## Dihydroorotate dehydrogenase (quinone), mitochondrial (URA9), Candida albicans

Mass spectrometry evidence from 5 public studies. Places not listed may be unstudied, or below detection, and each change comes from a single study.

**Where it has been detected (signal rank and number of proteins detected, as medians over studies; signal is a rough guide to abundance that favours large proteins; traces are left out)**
* cultured cells — no. 910 of 3600 (3 studies, 410 to 1200)
* bone marrow-derived macrophages (Mus musculus with Candida albicans) — no. 2000 of 9300 (1 study)

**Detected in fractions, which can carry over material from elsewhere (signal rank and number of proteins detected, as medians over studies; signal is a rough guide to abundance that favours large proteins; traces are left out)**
* cultured cells, mitochondria — no. 120 of 2000 (1 study)